PLIN3 (Perilipin), Chlorocebus sabaeus

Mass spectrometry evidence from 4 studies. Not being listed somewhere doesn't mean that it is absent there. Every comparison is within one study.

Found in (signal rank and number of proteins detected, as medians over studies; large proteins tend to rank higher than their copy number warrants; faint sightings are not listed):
- Vero E6 cells | no. 600 of 5100 (2 studies, 350 to 850)
- Vero E6 cells (Chlorocebus sabaeus with Severe acute respiratory syndrome coronavirus 2) | no. 680 of 4400 (3 studies, 470 to 800)
- COS-7 cells | no. 1000 of 7900 (1 study)